**Proximity partners of the glucocorticoid receptor in dexamethasone-treated human Flp-In T-REx 293 cells (BioID) [1-190 of 380]**

The glucocorticoid receptor (GR, gene NR3C1) is a ligand-activated transcription factor; on binding hormone it moves from the cytoplasm into the nucleus and recruits coactivators and chromatin remodellers to its target genes. Human GR fused to the promiscuous biotin ligase BirA* was induced in HEK293-derived Flp-In T-REx cells treated with biotin and the GR agonist dexamethasone. Streptavidin-captured neighbours were compared with pull-downs from cells expressing BirA* alone under the same treatment.

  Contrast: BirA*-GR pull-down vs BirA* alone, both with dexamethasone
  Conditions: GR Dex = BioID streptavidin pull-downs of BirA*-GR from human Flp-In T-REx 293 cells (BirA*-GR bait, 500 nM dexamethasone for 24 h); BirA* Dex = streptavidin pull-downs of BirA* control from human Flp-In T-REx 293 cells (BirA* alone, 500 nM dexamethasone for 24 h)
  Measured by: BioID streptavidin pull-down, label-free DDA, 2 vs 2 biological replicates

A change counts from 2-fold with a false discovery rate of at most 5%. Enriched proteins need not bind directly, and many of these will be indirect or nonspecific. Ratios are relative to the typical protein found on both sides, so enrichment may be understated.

Of 1985 proteins compared, 380 were enriched.

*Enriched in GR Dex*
Gene	Description	Fold
PAXIP1	PAX-interacting protein 1	6000x
TRIM24	Transcription intermediary factor 1-alpha	4400x
TRPS1	Zinc finger transcription factor Trps1	4200x
KMT2D	Histone-lysine N-methyltransferase 2D	3400x
NR3C1	Glucocorticoid receptor	2800x
IMMT	MICOS complex subunit MIC60	2800x
PTPMT1	Phosphatidylglycerophosphatase and protein-tyrosine phosphatase 1	1900x
PCGF6	Polycomb group RING finger protein 6	1100x
MED4	Mediator of RNA polymerase II transcription subunit 4	940x
MIDEAS	Mitotic deacetylase-associated SANT domain protein	890x
CREBBP	CREB-binding protein	740x
NCOA2	Nuclear receptor coactivator 2	490x
UBN2	Ubinuclein-2	450x
ZNF24	Zinc finger protein 24	430x
ITPA	Inosine triphosphate pyrophosphatase	410x
DPF2	Zinc finger protein ubi-d4	270x
ARID1A	AT-rich interactive domain-containing protein 1A	270x
RARS2	Probable arginine--tRNA ligase, mitochondrial	260x
POU2F1	POU domain, class 2, transcription factor 1	220x
ARID1B	AT-rich interactive domain-containing protein 1B	200x
ZNF516	Zinc finger protein 516	190x
UBE2N	Ubiquitin-conjugating enzyme E2 N	160x
MED12	Mediator of RNA polymerase II transcription subunit 12	160x
ALDH1B1	Aldehyde dehydrogenase X, mitochondrial	160x
SENP6	Sentrin-specific protease 6	150x
MLF2	Myeloid leukemia factor 2	150x
TET1	Methylcytosine dioxygenase TET1	150x
YEATS4	YEATS domain-containing protein 4	150x
DNAJA2	DnaJ homolog subfamily A member 2	140x
SMARCC1	SWI/SNF complex subunit SMARCC1	130x
IARS2	Isoleucine--tRNA ligase, mitochondrial	120x
NCOA6	Nuclear receptor coactivator 6	120x
SETD2	Histone-lysine N-methyltransferase SETD2	110x
NCOR1	Nuclear receptor corepressor 1	100x
SMARCD1	SWI/SNF-related matrix-associated actin-dependent regulator of chromatin subfamily D member 1	100x
BAP1	Ubiquitin carboxyl-terminal hydrolase BAP1	100x
SMARCD2	SWI/SNF-related matrix-associated actin-dependent regulator of chromatin subfamily D member 2	100x
EPC1	Enhancer of polycomb homolog 1	97x
NT5DC2	5'-nucleotidase domain-containing protein 2	88x
EP400	E1A-binding protein p400	81x
QSER1	Glutamine and serine-rich protein 1	79x
KDM1B	Lysine-specific histone demethylase 2	78x
SMARCC2	SWI/SNF complex subunit SMARCC2	71x
SUPT7L	STAGA complex 65 subunit gamma	59x
SMARCE1	SWI/SNF-related matrix-associated actin-dependent regulator of chromatin subfamily E member 1	57x
CNDP2	Cytosolic non-specific dipeptidase	54x
FOXK1	Forkhead box protein K1	52x
RFX1	MHC class II regulatory factor RFX1	51x
CUX1	Homeobox protein cut-like 1	51x
RREB1	Ras-responsive element-binding protein 1	48x
A0A0A0MT49		47x
NDUFA9	NADH dehydrogenase [ubiquinone] 1 alpha subcomplex subunit 9, mitochondrial	46x
ARF5	ADP-ribosylation factor 5	42x
SUPT3H	Transcription initiation protein SPT3 homolog	42x
PIAS1	E3 SUMO-protein ligase PIAS1	38x
OPA1	Dynamin-like GTPase OPA1, mitochondrial	37x
ZNF512B	Zinc finger protein 512B	36x
CBX2	Chromobox protein homolog 2	35x
MED1	Mediator of RNA polymerase II transcription subunit 1	35x
MRPL41	Large ribosomal subunit protein mL41	34x
TP53	Cellular tumor antigen p53	32x
MED14	Mediator of RNA polymerase II transcription subunit 14	31x
SMARCB1	SWI/SNF-related matrix-associated actin-dependent regulator of chromatin subfamily B member 1	31x
PCGF1	Polycomb group RING finger protein 1	30x
TADA3	Transcriptional adapter 3	29x
SETX	Probable helicase senataxin	28x
RBBP5	Retinoblastoma-binding protein 5	26x
DMAP1	DNA methyltransferase 1-associated protein 1	25x
YEATS2	YEATS domain-containing protein 2	24x
E2F6	Transcription factor E2F6	23x
EIF2B1	Translation initiation factor eIF2B subunit alpha	23x
PSMA7/PSMA8	Proteasome subunit alpha type-7	22x
ZNF746	Zinc finger protein 746	22x
ACTL6A	Actin-like protein 6A	20x
KDM2B	Lysine-specific demethylase 2B	20x
NCOR2	Nuclear receptor corepressor 2	20x
SUPT20H	Transcription factor SPT20 homolog	20x
FARSA	Phenylalanine--tRNA ligase alpha subunit	19x
MED17	Mediator of RNA polymerase II transcription subunit 17	19x
PARD3	Partitioning defective 3 homolog	19x
IRF2BP1	Interferon regulatory factor 2-binding protein 1	18x
JUN	Transcription factor Jun	17x
TBL1XR1	F-box-like/WD repeat-containing protein TBL1XR1	16x
SPEN	Msx2-interacting protein	16x
CHD9	Chromodomain-helicase-DNA-binding protein 9	16x
TRRAP	Transformation/transcription domain-associated protein	15x
TIMM44	Mitochondrial import inner membrane translocase subunit TIM44	15x
NIPBL	Nipped-B-like protein	15x
ZNF609	Zinc finger protein 609	14x
SKP1	S-phase kinase-associated protein 1	14x
DDX19A	ATP-dependent RNA helicase DDX19A	13x
EIF2S2	Eukaryotic translation initiation factor 2 subunit 2	13x
ASH2L	Set1/Ash2 histone methyltransferase complex subunit ASH2	13x
MGA	MAX gene-associated protein	13x
HDAC3	Histone deacetylase 3	12x
PPIL3	Peptidyl-prolyl cis-trans isomerase-like 3	12x
PLK1	Serine/threonine-protein kinase PLK1	12x
CIC	Protein capicua homolog	12x
TRIM33	E3 ubiquitin-protein ligase TRIM33	12x
PHF2	Lysine-specific demethylase PHF2	12x
CHD7	Chromodomain-helicase-DNA-binding protein 7	11x

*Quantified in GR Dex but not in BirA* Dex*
Gene	Description	Replicates detected
BCL7A	B-cell CLL/lymphoma 7 protein family member A	2/2
GPS2	G protein pathway suppressor 2	2/2
MEAF6	Chromatin modification-related protein MEAF6	2/2
NCOA3	Nuclear receptor coactivator 3	2/2
DPF1	Zinc finger protein neuro-d4	2/2
MED18	Mediator of RNA polymerase II transcription subunit 18	2/2
DNTTIP1	Deoxynucleotidyltransferase terminal-interacting protein 1	2/2
BCL7B	B-cell CLL/lymphoma 7 protein family member B	2/2
SSBP3	Single-stranded DNA-binding protein 3	2/2
ALG5	Dolichyl-phosphate beta-glucosyltransferase	2/2
MED27	Mediator of RNA polymerase II transcription subunit 27	2/2
MED8	Mediator of RNA polymerase II transcription subunit 8	2/2
MED21	Mediator of RNA polymerase II transcription subunit 21	2/2
SMARCD3	SWI/SNF-related matrix-associated actin-dependent regulator of chromatin subfamily D member 3	2/2
NRIP1	Nuclear receptor-interacting protein 1	2/2
DPF3	Zinc finger protein DPF3	2/2
NKX2-5	Homeobox protein Nkx-2.5	2/2
FSAF1	40S small subunit processome assembly factor 1	2/2
TM9SF3	Transmembrane 9 superfamily member 3	2/2
TLE1	Transducin-like enhancer protein 1	2/2
SRFBP1	Serum response factor-binding protein 1	2/2
TADA2A	Transcriptional adapter 2-alpha	2/2
ATXN1L	Ataxin-1-like	2/2
PRR12	Proline-rich protein 12	2/2
SCAMP3	Secretory carrier-associated membrane protein 3	2/2
TCF20	Transcription factor 20	2/2
TCF7L2	TCF7L2 isoform pFC8A_TCF7L2_H7_ex1-11-13-13b	2/2
SMARCA4	SWI/SNF-related matrix-associated actin-dependent regulator of chromatin subfamily A member 4	2/2
TBL1X	F-box-like/WD repeat-containing protein TBL1X	2/2
SGF29	SAGA-associated factor 29	2/2
MED25	Mediator of RNA polymerase II transcription subunit 25	2/2
MED26	Mediator of RNA polymerase II transcription subunit 26	2/2
BCL11A	BCL11 transcription factor A	2/2
MED6	Mediator of RNA polymerase II transcription subunit 6	2/2
RAI1	Retinoic acid-induced protein 1	2/2
BICRA	BRD4-interacting chromatin-remodeling complex-associated protein	2/2
KAT5	Histone acetyltransferase KAT5	2/2
RB1	Retinoblastoma-associated protein	2/2
MECOM	Histone-lysine N-methyltransferase MECOM	2/2
CTSB	Cathepsin B	2/2
YAP1	Transcriptional coactivator YAP1	2/2
TAF12	Transcription initiation factor TFIID subunit 12	2/2
KLF5	Krueppel-like factor 5	2/2
ACTR6	Actin-related protein 6	2/2
ZNF131	Zinc finger protein 131	2/2
MBD6	Methyl-CpG-binding domain protein 6	2/2
EPC2	Enhancer of polycomb homolog 2	2/2
EP300	Histone acetyltransferase p300	2/2
ING3	Inhibitor of growth protein 3	2/2
UBN1	Ubinuclein-1	2/2
TRERF1	Transcriptional-regulating factor 1	2/2
FUS	RNA-binding protein FUS	2/2
ZSCAN21	Zinc finger and SCAN domain-containing protein 21	2/2
PHF10	PHD finger protein 10	2/2
YY2	Transcription factor YY2	2/2
PITX1	Pituitary homeobox 1	2/2
HOXA10	Homeobox protein Hox-A10	2/2
HOMEZ	Homeobox and leucine zipper protein Homez	2/2
NCOA1	Nuclear receptor coactivator 1	2/2
TMED10	Transmembrane emp24 domain-containing protein 10	2/2
KPNA1	Importin subunit alpha-5	2/2
MED28	Mediator of RNA polymerase II transcription subunit 28	2/2
RAD54L2	Helicase ARIP4	2/2
SIX4	Homeobox protein SIX4	2/2
BRD7	Bromodomain-containing protein 7	2/2
MED22	Mediator of RNA polymerase II transcription subunit 22	2/2
MNX1	Motor neuron and pancreas homeobox protein 1	2/2
BCL9L	B-cell CLL/lymphoma 9-like protein	2/2
RBM5	RNA-binding protein 5	2/2
LPGAT1	Acyl-CoA:lysophosphatidylglycerol acyltransferase 1	2/2
CABIN1	Calcineurin-binding protein cabin-1	2/2
CHD6	Chromodomain-helicase-DNA-binding protein 6	2/2
GTF2A1	Transcription initiation factor IIA subunit 1	2/2
POLR2I	DNA-directed RNA polymerase II subunit RPB9	2/2
PRPSAP1	Phosphoribosyl pyrophosphate synthase-associated protein 1	2/2
VPS52	Vacuolar protein sorting-associated protein 52 homolog	2/2
P4HA1	Prolyl 4-hydroxylase subunit alpha-1	2/2
SKI	Ski oncogene	2/2
POLDIP2	Polymerase delta-interacting protein 2	2/2
HIVEP1	Zinc finger protein 40	2/2
PHF14	PHD finger protein 14	2/2
TRMU	Mitochondrial tRNA-specific 2-thiouridylase 1	2/2
YJU2	Splicing factor YJU2	2/2
NUFIP1	FMR1-interacting protein NUFIP1	2/2
JMJD6	Bifunctional arginine demethylase and lysyl-hydroxylase JMJD6	2/2
CCNA2	Cyclin-A2	2/2
NDUFS2	NADH dehydrogenase [ubiquinone] iron-sulfur protein 2, mitochondrial	2/2
ASXL3	Putative Polycomb group protein ASXL3	2/2
FOXP4	Forkhead box protein P4	2/2

The enriched set reads like a textbook activated-GR complex: the p160 coactivators NCOA1, NCOA2 and NCOA3, CREBBP, several Mediator subunits, the KMT2D/PAXIP1 methyltransferase complex and SWI/SNF subunits (ARID1A, ARID1B, DPF2, BCL7A/B). A few mitochondrial proteins such as IMMT and PTPMT1 are also strongly enriched and are harder to explain.